**TG 61:8**

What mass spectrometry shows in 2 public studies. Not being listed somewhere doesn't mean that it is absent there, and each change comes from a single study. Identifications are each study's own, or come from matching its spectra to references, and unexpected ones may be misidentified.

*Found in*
• liver (Mus musculus)  1 study
• inguinal adipose tissue (Mus musculus)  1 study
• perigonadal adipose tissue (Mus musculus)  1 study